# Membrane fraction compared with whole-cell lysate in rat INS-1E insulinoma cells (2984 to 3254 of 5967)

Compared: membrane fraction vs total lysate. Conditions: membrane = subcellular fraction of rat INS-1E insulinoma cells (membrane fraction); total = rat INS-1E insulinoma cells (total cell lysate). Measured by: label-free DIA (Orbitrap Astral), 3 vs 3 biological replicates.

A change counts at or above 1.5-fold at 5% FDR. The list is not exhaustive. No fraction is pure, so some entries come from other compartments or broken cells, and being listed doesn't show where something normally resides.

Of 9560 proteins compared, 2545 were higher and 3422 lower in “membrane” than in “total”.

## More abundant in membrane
Pcdhb10 Protocadherin beta 10 [A0ABK0LWA5]; 1.9-fold, 3/3 agree
Tada2b Transcriptional adaptor 2B [F7EYV9]; 1.9-fold, 3/3 agree
Cyp4f5 Cytochrome P450 4F5 [A6K954]; 1.9-fold, 3/3 agree
Foxc1 Forkhead box C1 [A0ABK0LLL4]; 1.9-fold, 3/3 agree
Emd Emerin [A0ABK0LHC5]; 1.9-fold, 3/3 agree
Rundc1 RUN domain containing 1 [A0A8I6AEI2]; 1.9-fold, 3/3 agree
Ppp1r15b Protein phosphatase 1, regulatory subunit 15B [D3ZP67]; 1.9-fold, 3/3 agree
Abcg3l2 ATP-binding cassette, subfamily G (WHITE), member 3-like 4 [A0A8I5ZW97]; 1.9-fold, 3/3 agree
Zbtb17 Zinc finger and BTB domain-containing protein 17 [F7FQA4]; 1.9-fold, 3/3 agree
Pi4k2b Phosphatidylinositol 4-kinase type 2-beta [Q5XIL2]; 1.9-fold, 3/3 agree
Hs6st2 Heparan-sulfate 6-O-sulfotransferase [D3ZEK5]; 1.9-fold, 3/3 agree
Gata4 Transcription factor GATA-4 [P46152]; 1.9-fold, 3/3 agree
Atp6v1f V-type proton ATPase subunit F [P50408]; 1.9-fold, 3/3 agree
Ddx55 ATP-dependent RNA helicase [D3ZX56]; 1.9-fold, 3/3 agree
App Amyloid-beta precursor protein [P08592]; 1.9-fold, 3/3 agree
Furin Furin [P23377]; 1.9-fold, 3/3 agree
Ugt8 2-hydroxyacylsphingosine 1-beta-galactosyltransferase [Q09426]; 1.9-fold, 3/3 agree
Hs2st1 Heparan sulfate 2-O-sulfotransferase 1 [G3V7N0]; 1.9-fold, 3/3 agree
B3gnt2 Hexosyltransferase [D3ZEF9]; 1.9-fold, 3/3 agree
Alg9 Mannosyltransferase [A0ABK0LJG1]; 1.9-fold, 3/3 agree
Mrps16 Small ribosomal subunit protein bS16m [D4A7X1]; 1.9-fold, 3/3 agree
Sec22b Vesicle-trafficking protein SEC22b [Q4KM74]; 1.9-fold, 3/3 agree
Acbd4 Acyl-CoA binding domain containing 4 [A0A8L2UHQ5]; 1.9-fold, 3/3 agree
Atxn7 Ataxin 7 [A0ABK0L3K8]; 1.9-fold, 3/3 agree
Adck1 AarF domain-containing protein kinase 1 [A0A8I5Y874]; 1.9-fold, 3/3 agree
Gria2 Glutamate receptor 2 [P19491]; 1.9-fold, 3/3 agree
Pdss2 All trans-polyprenyl-diphosphate synthase PDSS2 [Q5U2R1]; 1.9-fold, 3/3 agree
Lrwd1 Leucine-rich repeat and WD repeat-containing protein 1 [A0A140UHX1]; 1.9-fold, 3/3 agree
Bet1l Bet1 golgi vesicular membrane trafficking protein-like [A0A0G2JSM4]; 1.9-fold, 3/3 agree
Tor1aip1 Torsin-1A-interacting protein 1 [Q5PQX1]; 1.9-fold, 3/3 agree
Rdh10 Retinol dehydrogenase 10 [Q80ZF7]; 1.9-fold, 3/3 agree
Emc2 ER membrane protein complex subunit 2 [B0BNG0]; 1.9-fold, 3/3 agree
Smpd2 Sphingomyelin phosphodiesterase 2 [Q9ET64]; 1.9-fold, 3/3 agree
Pnpla7 lysophospholipase [G3V745]; 1.9-fold, 3/3 agree
Foxred1 FAD-dependent oxidoreductase domain-containing protein 1 [D3ZEH2]; 1.9-fold, 3/3 agree
Mrpl14 Large ribosomal subunit protein uL14m [A0A8I5Y1W9]; 1.9-fold, 3/3 agree
Saysd1 SAYSVFN motif domain containing 1 [A0ABK0LMX8]; 1.9-fold, 3/3 agree
Tmem205 Transmembrane protein 205 [D3ZJZ0]; 1.9-fold, 3/3 agree
Mrps15 Small ribosomal subunit protein uS15m [Q5XI37]; 1.9-fold, 3/3 agree
Mctp1 Multiple C2 and transmembrane domain-containing protein 1 [A0A286YFH5]; 1.9-fold, 3/3 agree
Cnp 2',3'-cyclic-nucleotide 3'-phosphodiesterase [P13233]; 1.9-fold, 3/3 agree
Ccdc167 Coiled-coil domain-containing protein 167 [A0ABK0M027]; 1.9-fold, 3/3 agree
Pnpla4 Patatin like phospholipase domain containing 4 [A0ABK0LBG9]; 1.9-fold, 3/3 agree
Tmem50b Transmembrane protein 50B [A6JLG6]; 1.9-fold, 3/3 agree
Slc39a13 Zinc transporter ZIP13 [Q2M1K6]; 1.9-fold, 3/3 agree
Slc12a8 Solute carrier family 12 member 8 [Q8CJI3]; 1.9-fold, 3/3 agree
Armcx6 Protein ARMCX6 [Q66HF0]; 1.9-fold, 3/3 agree
Ndufaf5 Arginine-hydroxylase NDUFAF5, mitochondrial [B2GV71]; 1.9-fold, 3/3 agree
Gxylt2 UDP-D-xylose:beta-D-glucoside alpha-1,3-D-xylosyltransferase [D4A275]; 1.9-fold, 3/3 agree
Mettl8 tRNA N(3)-cytidine methyltransferase [D3ZFN6]; 1.9-fold, 3/3 agree
Ndufaf7 Protein arginine methyltransferase NDUFAF7 [A0ABK0L4F1]; 1.9-fold, 3/3 agree
Slc39a14 Metal cation symporter ZIP14 [A0A8I6ABU1]; 1.9-fold, 3/3 agree
Mppe1 Metallophosphoesterase 1 [B1WC86]; 1.9-fold, 3/3 agree
Pkmyt1 Membrane-associated tyrosine- and threonine-specific cdc2-inhibitory kinase [G3V6G8]; 1.9-fold, 3/3 agree
Ebp 3-beta-hydroxysteroid-Delta(8),Delta(7)-isomerase [Q9JJ46]; 1.9-fold, 3/3 agree
Supt3h SPT3 homolog, SAGA and STAGA complex component [A0A8I6AS14]; 1.9-fold, 3/3 agree
Adgrb1 Adhesion G protein-coupled receptor B1 [A0A8I5Y6L4]; 1.9-fold, 3/3 agree
Iba57 Iron-sulfur cluster assembly factor IBA57, mitochondrial [D4ADG2]; 1.9-fold, 3/3 agree
Bacc1 Similar to human chromosome 17 open reading frame 49 [A0A8I6AVU2]; 1.9-fold, 3/3 agree
Slc1a1 Excitatory amino acid transporter 3 [P51907]; 1.9-fold, 3/3 agree
Zfp113 Zinc finger protein 3 [A0A8I6GH34]; 1.9-fold, 3/3 agree
Mterf2 Transcription termination factor 2, mitochondrial [Q5XIE2]; 1.9-fold, 3/3 agree
Pnpla8 Calcium-independent phospholipase A2-gamma [D3ZRC4]; 1.9-fold, 3/3 agree
Ube4a Ubiquitin conjugation factor E4 A [Q6P7A2]; 1.9-fold, 3/3 agree
Eme1 Structure-specific endonuclease subunit EME1 [D3ZCS5]; 1.9-fold, 3/3 agree
Setd1b [histone H3]-lysine(4) N-methyltransferase [A0A8I6ABT2]; 1.9-fold, 3/3 agree
Pcgf1 Polycomb group RING finger protein 1 [Q6DLV9]; 1.9-fold, 3/3 agree
Canx Calnexin [P35565]; 1.9-fold, 3/3 agree
Mettl9 Methyltransferase 9, His-X-His N1(pi)-histidine [D3ZZ04]; 1.9-fold, 3/3 agree
Galnt11 Polypeptide N-acetylgalactosaminyltransferase 11 [Q6P6V1]; 1.9-fold, 3/3 agree
Borcs6 BLOC-1-related complex subunit 6 [Q66H43]; 1.9-fold, 3/3 agree
Endog Endonuclease [A6JTV7]; 1.9-fold, 3/3 agree
Igfbp3 Insulin-like growth factor-binding protein 3 [P15473]; 1.9-fold, 3/3 agree
Gstk1 Glutathione S-transferase kappa 1 [P24473]; 1.9-fold, 3/3 agree
Smoc1 SPARC related modular calcium binding 1 [A0A8I6A4M6]; 1.9-fold, 3/3 agree
Vps33a Vacuolar protein sorting-associated protein 33A [Q3KRF0]; 1.9-fold, 3/3 agree
Slc25a26 Mitochondrial S-adenosylmethionine carrier protein [A0A8I6AAR8]; 1.9-fold, 3/3 agree
Mpg DNA-3-methyladenine glycosylase II [A0A0G2K6B9]; 1.9-fold, 3/3 agree
Vps18 Vacuolar protein sorting-associated protein 18 homolog [B5DFJ4]; 1.9-fold, 3/3 agree
Pgap3 Post-GPI attachment to proteins factor 3 [A0ABZ3NNL2]; 1.9-fold, 3/3 agree
Jund Transcription factor JunD [P52909]; 1.9-fold, 3/3 agree
Stard3 StAR-related lipid transfer protein 3 [A0ABK0LE61]; 1.9-fold, 3/3 agree
Fam91a1 Fam91a1 protein [B2RYP3]; 1.9-fold, 3/3 agree
Aifm1 Apoptosis-inducing factor 1, mitochondrial [Q9JM53]; 1.9-fold, 3/3 agree
Zzz3 Zinc finger, ZZ-type containing 3 [M0R9X4]; 1.9-fold, 3/3 agree
Mrpl23 Large ribosomal subunit protein uL23m [Q63750]; 1.9-fold, 3/3 agree
Atp5me ATP synthase F(0) complex subunit e, mitochondrial [P29419]; 1.9-fold, 3/3 agree
Sec11a Signal peptidase complex catalytic subunit SEC11A [P42667]; 1.9-fold, 3/3 agree
Suds3 SDS3 homolog, SIN3A corepressor complex component [M0RBT5]; 1.9-fold, 3/3 agree
Scml2 Scm polycomb group protein like 2 [A0ABK0LRY6]; 1.9-fold, 3/3 agree
Adck5 AarF domain containing kinase 5 [G3V9I7]; 1.9-fold, 3/3 agree
Tmed9 Transmembrane emp24 domain-containing protein 9 [Q5I0E7]; 1.9-fold, 3/3 agree
Slc7a14 Solute carrier family 7, member 14 [D3ZSU3]; 1.9-fold, 3/3 agree
Scfd2 Sec1 family domain containing 2 [Q5U2R9]; 1.9-fold, 3/3 agree
Sfxn2 Sidoreflexin [A0A8I6G419]; 1.9-fold, 3/3 agree
Slc25a1 Tricarboxylate transport protein, mitochondrial [P32089]; 1.9-fold, 3/3 agree
Plppr5 Phospholipid phosphatase-related protein type 5 [A0A8I5ZQK9]; 1.9-fold, 3/3 agree
Syt7 Synaptotagmin-7 [Q62747]; 1.9-fold, 3/3 agree
Cgrrf1 Cell growth regulator with ring finger domain 1 [A0ABK0L2A9]; 1.9-fold, 3/3 agree
Ptbp1 Polypyrimidine tract-binding protein 1 [Q00438]; 1.9-fold, 3/3 agree
Wdr11 WD repeat domain 11 [A0A8I6ACB1]; 1.9-fold, 3/3 agree
Tmf1 TATA element modulatory factor 1 [A0A0G2JZ48]; 1.9-fold, 3/3 agree
Tmem237 Transmembrane protein 237 [A0A0G2K7G5]; 1.8-fold, 3/3 agree
Sec61b Protein transport protein Sec61 subunit beta [A0ABK0LXI6]; 1.8-fold, 3/3 agree
Washc2 WASH complex subunit 2 [Q80X08]; 1.8-fold, 3/3 agree
Cd200l1 CD200 molecule like 1 [A0A0G2JVP3]; 1.8-fold, 3/3 agree
Atpaf2 ATP synthase mitochondrial F1 complex assembly factor 2 [A0ABK0LH14]; 1.8-fold, 3/3 agree
Vps16 Vacuolar protein sorting-associated protein 16 homolog [A6HQ90]; 1.8-fold, 3/3 agree
Jrkl JRK-like [A0ABK0M6V7]; 1.8-fold, 3/3 agree
Clcn3 Chloride channel protein [A0A8L2ULZ0]; 1.8-fold, 3/3 agree
Samd8 Sterile alpha motif domain containing 8 [A0ABK0L6F7]; 1.8-fold, 3/3 agree
Atp9a Phospholipid-transporting ATPase [A0A8I6GI47]; 1.8-fold, 3/3 agree
Ercc3 General transcription and DNA repair factor IIH helicase/translocase subunit XPB [Q4G005]; 1.8-fold, 3/3 agree
Dipk2a Divergent protein kinase domain 2A [A0A0G2K1M5]; 1.8-fold, 3/3 agree
Glb1l2 Beta-galactosidase [A0A8I6AJ82]; 1.8-fold, 3/3 agree
Dbt Dihydrolipoamide acetyltransferase component of pyruvate dehydrogenase complex [B2GV15]; 1.8-fold, 3/3 agree
Txnrd2 Thioredoxin reductase 2, mitochondrial [Q9Z0J5]; 1.8-fold, 3/3 agree
Slc22a17 Solute carrier family 22, member 17 [A0A8L2QB08]; 1.8-fold, 3/3 agree
Mavs Mitochondrial antiviral-signaling protein [Q66HG9]; 1.8-fold, 3/3 agree
Nop10 H/ACA ribonucleoprotein complex subunit 3 [D3ZMP6]; 1.8-fold, 3/3 agree
Commd8 COMM domain containing 8 [B0K015]; 1.8-fold, 3/3 agree
Slc25a24 Solute carrier family 25 member 24 [F7EXY7]; 1.8-fold, 3/3 agree
Smc1a Structural maintenance of chromosomes protein [F1LSS1]; 1.8-fold, 3/3 agree
Hexb Beta-hexosaminidase subunit beta [Q6AXR4]; 1.8-fold, 3/3 agree
Ckap4 Cytoskeleton-associated protein 4 [D3ZH41]; 1.8-fold, 3/3 agree
Spcs1 Signal peptidase complex subunit 1 [D3ZFK5]; 1.8-fold, 3/3 agree
Bcor BCL6 co-repressor [A0ABK0LBN1]; 1.8-fold, 3/3 agree
Smim20 Small integral membrane protein 20 [C0HLM6]; 1.8-fold, 3/3 agree
Atp5f1b ATP synthase subunit beta [A0ABK0L609]; 1.8-fold, 3/3 agree
Bcl2 Apoptosis regulator Bcl-2 [P49950]; 1.8-fold, 3/3 agree
Ficd Protein adenylyltransferase FICD [Q6AY47]; 1.8-fold, 3/3 agree
Man2b1 Alpha-mannosidase [F7FG85]; 1.8-fold, 3/3 agree
Ggt7 Glutathione hydrolase 7 [Q99MZ4]; 1.8-fold, 3/3 agree
Ddx21 Nucleolar RNA helicase 2 [Q3B8Q1]; 1.8-fold, 3/3 agree
Camk2d calcium/calmodulin-dependent protein kinase [A0A8I5ZUY3]; 1.8-fold, 3/3 agree

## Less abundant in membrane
Brf1 B-related factor 1 [A0ABK0LQE8]; 4.9-fold, 3/3 agree
Lypla1 Acyl-protein thioesterase 1 [P70470]; 4.9-fold, 3/3 agree
Ankrd54 Ankyrin repeat domain-containing protein 54 [Q566C8]; 4.9-fold, 3/3 agree
Kbtbd4 Kelch repeat and BTB domain containing 4 [A0A0G2K102]; 4.9-fold, 3/3 agree
Arhgap5 Rho GTPase-activating protein 5 [A0A0G2K7N9]; 4.9-fold, 3/3 agree
Rbm12 RNA-binding protein 12 [Q6XLI7]; 4.9-fold, 3/3 agree
Ppp2r1b Serine/threonine-protein phosphatase 2A 65 kDa regulatory subunit A beta isoform [Q4QQT4]; 4.9-fold, 3/3 agree
Avl9 AVL9 cell migration associated [A0A8I5ZNY0]; 4.9-fold, 3/3 agree
Map2k7 Dual specificity mitogen-activated protein kinase kinase 7 [Q4KSH7]; 4.9-fold, 3/3 agree
Rapgef2 Rap guanine nucleotide exchange factor 2 [A0ABK0LJJ5]; 4.9-fold, 3/3 agree
Ulk3 Serine/threonine-protein kinase ULK3 [D3ZHP7]; 4.9-fold, 3/3 agree
Cdk20 Cyclin-dependent kinase 20 [Q4KM34]; 4.9-fold, 3/3 agree
Mdm2 E3 ubiquitin-protein ligase Mdm2 [A0A0G2JVC1]; 4.9-fold, 3/3 agree
Acap3 Arf-GAP with coiled-coil, ANK repeat and PH domain-containing protein [A0A8I6A5L6]; 4.9-fold, 2/2 agree
Sbno1 Protein strawberry notch homolog 1 [F1LS26]; 4.9-fold, 3/3 agree
Pard6b Par-6 family cell polarity regulator beta [D4A2F2]; 4.9-fold, 3/3 agree
Arf4 ADP-ribosylation factor 4 [A0A8I6AL60]; 4.9-fold, 3/3 agree
Crtc3 CREB regulated transcription coactivator 3 [F1LVL6]; 4.8-fold, 3/3 agree
Mtmr12 Myotubularin-related protein 12 [Q5FVM6]; 4.8-fold, 2/2 agree
Ehd4 EH-domain containing 4 [Q8R3Z7]; 4.8-fold, 3/3 agree
Ppp2cb Serine/threonine-protein phosphatase 2A catalytic subunit beta isoform [P62716]; 4.8-fold, 3/3 agree
Moap1 Modulator of apoptosis 1 [Q5BJV6]; 4.8-fold, 3/3 agree
Niban2 Protein Niban 2 [B4F7E8]; 4.8-fold, 3/3 agree
Cdan1 Codanin 1 [D4A1U4]; 4.8-fold, 2/2 agree
Nr3c1 Glucocorticoid receptor [E9PT44]; 4.8-fold, 3/3 agree
Bax BCL2 associated X, apoptosis regulator [A0ABK0LZ45]; 4.8-fold, 3/3 agree
Nrbp2 Nuclear receptor-binding protein 2 [A0A0G2JT23]; 4.8-fold, 2/2 agree
Lsm7 U6 snRNA-associated Sm-like protein LSm7 [A0A8I5ZMR4]; 4.8-fold, 3/3 agree
Anxa2 Annexin A2 [Q07936]; 4.8-fold, 3/3 agree
Etnk1 ethanolamine kinase [A0ABK0LLY9]; 4.8-fold, 3/3 agree
Kif5c Kinesin heavy chain isoform 5C [P56536]; 4.8-fold, 3/3 agree
Magoh Protein mago nashi homolog [Q27W02]; 4.8-fold, 3/3 agree
Stk10 non-specific serine/threonine protein kinase [A0A0G2K7Z9]; 4.8-fold, 3/3 agree
Agtpbp1 Cytosolic carboxypeptidase 1 [A0A0G2JZV3]; 4.7-fold, 3/3 agree
Snx24 Sorting nexin-24 [Q5U2S5]; 4.7-fold, 2/2 agree
Wdr6 tRNA (34-2'-O)-methyltransferase regulator WDR6 [Q5XFW6]; 4.7-fold, 3/3 agree
Ddt D-dopachrome decarboxylase [P80254]; 4.7-fold, 3/3 agree
Cluh Clustered mitochondria protein homolog [A0A0U1RRV5]; 4.7-fold, 3/3 agree
Pdlim4 PDZ and LIM domain protein 4 [P36202]; 4.7-fold, 2/2 agree
Map9 Microtubule-associated protein 9 [D3ZAG3]; 4.7-fold, 3/3 agree
Cops6 COP9 signalosome complex subunit 6 [A0ABK0L7E1]; 4.7-fold, 3/3 agree
Sptbn1 Spectrin beta chain [A0ABK0L8D0]; 4.7-fold, 3/3 agree
Psma6 Proteasome subunit alpha type-6 [P60901]; 4.7-fold, 3/3 agree
Pacsin2 Protein kinase C and casein kinase substrate in neurons 2 protein [Q9QY17]; 4.7-fold, 3/3 agree
Cebpz CCAAT/enhancer-binding protein zeta [D3ZNU1]; 4.7-fold, 3/3 agree
Sestd1 SEC14 domain and spectrin repeat-containing protein 1 [B5DFL9]; 4.7-fold, 3/3 agree
Mitd1 MIT domain-containing protein 1 [Q5I0J5]; 4.7-fold, 3/3 agree
Dctn6 Dynactin subunit 6 [A0A8I5Y4I3]; 4.7-fold, 3/3 agree
Zwint Outer kinetochore KNL1 complex subunit ZWINT [Q8VIL3]; 4.7-fold, 3/3 agree
Wnk1 non-specific serine/threonine protein kinase [A0A0G2K3A0]; 4.7-fold, 3/3 agree
Pkn2 Serine/threonine-protein kinase N2 [F1LPA4]; 4.7-fold, 3/3 agree
Rpa2 Replication protein A 32 kDa subunit [Q63528]; 4.7-fold, 3/3 agree
Qtrt2 Queuine tRNA-ribosyltransferase accessory subunit 2 [A0A1W2Q6P4]; 4.7-fold, 3/3 agree
Pnn Pinin [D3ZAY8]; 4.7-fold, 3/3 agree
Traf2 TNF receptor-associated factor [B5DFH7]; 4.7-fold, 3/3 agree
Pcmt1 Protein-L-isoaspartate(D-aspartate) O-methyltransferase [P22062]; 4.7-fold, 3/3 agree
Ipmk Inositol polyphosphate multikinase [Q99NI4]; 4.7-fold, 2/2 agree
Rexo2 Oligoribonuclease, mitochondrial [Q5U1X1]; 4.7-fold, 3/3 agree
Iqsec2 IQ motif and Sec7 domain ArfGEF 2 [A0A8I6GKX8]; 4.7-fold, 3/3 agree
Lars1 Leucine--tRNA ligase, cytoplasmic [Q5PPJ6]; 4.7-fold, 3/3 agree
Bccip BRCA2 and CDKN1A interacting protein [D3ZB65]; 4.6-fold, 3/3 agree
Cops7a COP9 signalosome subunit 7A [A0A8I5ZU93]; 4.6-fold, 3/3 agree
Sap18 Histone deacetylase complex subunit SAP18 [G3V7F6]; 4.6-fold, 3/3 agree
Rae1 mRNA export factor [Q3SWS8]; 4.6-fold, 3/3 agree
Krt7 Keratin, type II cytoskeletal 7 [G3V712]; 4.6-fold, 3/3 agree
Arhgef17 Rho guanine nucleotide exchange factor 17 [A0A0G2JXT9]; 4.6-fold, 3/3 agree
Pfkfb3 6-phosphofructo-2-kinase/fructose-2,6-bisphosphatase 3 [O35552]; 4.6-fold, 3/3 agree
Azi2 5-azacytidine-induced protein 2 [F1LQL4]; 4.6-fold, 2/2 agree
Nup42 Nucleoporin NUP42 [D3ZHV0]; 4.6-fold, 3/3 agree
Arl2 ADP-ribosylation factor-like protein 2 [O08697]; 4.6-fold, 3/3 agree
Tnk1 Non-receptor tyrosine-protein kinase TNK1 [D3ZJI4]; 4.6-fold, 2/2 agree
Apba2 Amyloid-beta A4 precursor protein-binding family A member 2 [O35431]; 4.6-fold, 3/3 agree
Grk2 G protein-coupled receptor kinase [A0A8I5ZSR9]; 4.6-fold, 3/3 agree
Sh3glb1 Endophilin-B1 [Q6AYE2]; 4.6-fold, 3/3 agree
Prmt1 type I protein arginine methyltransferase [A0A8I5Y864]; 4.6-fold, 3/3 agree
Cyth2 Cytohesin-2 [P63035]; 4.6-fold, 3/3 agree
Ptpdc1 Protein tyrosine phosphatase domain containing 1 [A0ABK0LDP8]; 4.6-fold, 3/3 agree
Ttpal Alpha tocopherol transfer protein like [D3ZGM8]; 4.6-fold, 3/3 agree
Paip1 Polyadenylate-binding protein-interacting protein 1 [A0A0G2JVP5]; 4.6-fold, 3/3 agree
Hdgf Hepatoma-derived growth factor [Q8VHK7]; 4.6-fold, 3/3 agree
Cdc45 Cell division cycle 45 [A0A8I6AN42]; 4.6-fold, 3/3 agree
Get4 Sad1 and UNC84 domain containing 1 [A0A8I6A965]; 4.6-fold, 3/3 agree
Tars3 threonine--tRNA ligase [A0A8I6AAW1]; 4.6-fold, 3/3 agree
Pou6f1 POU domain protein [A0A8I5ZPH6]; 4.6-fold, 2/2 agree
Polr3k RNA polymerase III subunit K [A0ABK0M2B2]; 4.5-fold, 3/3 agree
Hmgb3 High mobility group box 3 like 1 [A0A0G2JVF5]; 4.5-fold, 3/3 agree
Zfp326 DBIRD complex subunit ZNF326 [A0A096MKE5]; 4.5-fold, 3/3 agree
Naa10 N-terminal amino-acid N(alpha)-acetyltransferase NatA [D3ZUQ2]; 4.5-fold, 3/3 agree
Nucks1 Nuclear ubiquitous casein and cyclin-dependent kinase substrate 1 [Q9EPJ0]; 4.5-fold, 3/3 agree
Glcci1 Glucocorticoid-induced transcript 1 protein [A0A0G2JU60]; 4.5-fold, 3/3 agree
Dars1 Aspartate--tRNA ligase, cytoplasmic [P15178]; 4.5-fold, 3/3 agree
Vps37a Vacuolar protein sorting-associated protein 37A [A6JPV3]; 4.5-fold, 3/3 agree
Fam184a Family with sequence similarity 184, member A [F1LW90]; 4.5-fold, 3/3 agree
Cyth1 Cytohesin-1 [P97694]; 4.5-fold, 3/3 agree
Fbxo42 F-box protein 42 [D4AE47]; 4.5-fold, 3/3 agree
Sumo3 Small ubiquitin-related modifier 3 [Q5XIF4]; 4.5-fold, 3/3 agree
Bcr Breakpoint cluster region protein [F1LXF1]; 4.5-fold, 3/3 agree
Aida Axin interactor, dorsalization associated [A0A8I6GL24]; 4.5-fold, 3/3 agree
Sh2b1 SH2B adaptor protein 1 [M0R617]; 4.5-fold, 3/3 agree
Tmod1 Tropomodulin 1 [A6IJA9]; 4.5-fold, 3/3 agree
Ddah1 N(G),N(G)-dimethylarginine dimethylaminohydrolase 1 [O08557]; 4.5-fold, 3/3 agree
Ube3c Ubiquitin-protein ligase E3C [D3ZHB7]; 4.5-fold, 3/3 agree
Ncs1 Neuronal calcium sensor 1 [P62168]; 4.5-fold, 3/3 agree
Mcm3ap Germinal-center associated nuclear protein [A0A0G2JV99]; 4.5-fold, 3/3 agree
Trmt5 tRNA (guanine(37)-N1)-methyltransferase [F1LYK6]; 4.5-fold, 3/3 agree
Aktip AKT-interacting protein [Q5FVH4]; 4.5-fold, 3/3 agree
Psmd7 Proteasome 26S subunit, non-ATPase 7 [D4AEH3]; 4.5-fold, 3/3 agree
Wwc1 WW and C2 domain containing 1 [A0ABK0L144]; 4.5-fold, 3/3 agree
Plekha2 Pleckstrin homology domain containing A2 [A0A8I6GBR3]; 4.5-fold, 3/3 agree
Ift27 Intraflagellar transport 27 [A0A8I5ZYK4]; 4.4-fold, 3/3 agree
Arhgap8 Rho GTPase activating protein 8 [Q6AYD8]; 4.4-fold, 3/3 agree
Evi5l Ecotropic viral integration site 5-like [A0A0G2K1A4]; 4.4-fold, 3/3 agree
Seh1l Nucleoporin SEH1 [A0A8I6GIZ4]; 4.4-fold, 3/3 agree
RragB Ras-related GTP-binding protein B [Q63487]; 4.4-fold, 3/3 agree
Nckipsd NCK interacting protein with SH3 domain [D3ZWX4]; 4.4-fold, 2/2 agree
Gipc3 GIPC PDZ domain containing family, member 3 [A0ABK0LNW2]; 4.4-fold, 3/3 agree
Rap1gap Rap1 GTPase-activating protein [A0A8I5ZN32]; 4.4-fold, 3/3 agree
Qrich1 Glutamine-rich 1 [A0A8I6AW46]; 4.4-fold, 3/3 agree
Dpp8 dipeptidyl-peptidase IV [A0A8I6A305]; 4.4-fold, 3/3 agree
Arhgap44 Rho GTPase-activating protein 44 [F1LQX4]; 4.4-fold, 3/3 agree
Arhgef16 LOC687105 protein [B2GUW2]; 4.4-fold, 3/3 agree
Nfkb1 Nuclear factor NF-kappa-B p105 subunit [Q63369]; 4.4-fold, 3/3 agree
Znrd2 Zinc ribbon domain containing 2 [D3ZG88]; 4.4-fold, 3/3 agree
Elp6 Elongator complex protein 6 [B2RYG8]; 4.4-fold, 3/3 agree
Cyth3 Cytohesin 3 [A0ABK0LQI0]; 4.4-fold, 2/2 agree
Tsen34 tRNA-splicing endonuclease subunit Sen34 [A0ABK0L8H2]; 4.4-fold, 3/3 agree
Cxhxorf38 RGD1565685 protein [B1WBZ6]; 4.4-fold, 3/3 agree
Gle1 GLE1 RNA export mediator [A0A8I6A4N4]; 4.4-fold, 3/3 agree
Fryl FRY like transcription coactivator [A0A8I6A585]; 4.4-fold, 3/3 agree
Dact3 Dishevelled-binding antagonist of beta-catenin 3 [M0R4J7]; 4.4-fold, 3/3 agree
Dnm2 Dynamin-2 [P39052]; 4.4-fold, 3/3 agree
Ezr Ezrin [P31977]; 4.4-fold, 3/3 agree
Myo6 Unconventional myosin-VI [A0A8I5Y7N7]; 4.4-fold, 3/3 agree
Actb Actin, cytoplasmic 1 [P60711]; 4.4-fold, 3/3 agree
ENSRNOG00000071147 Potassium channel tetramerization domain containing 21 [A0A8I6GJ26]; 4.4-fold, 3/3 agree
Ppp3cc Serine/threonine-protein phosphatase [Q6AYJ0]; 4.4-fold, 2/2 agree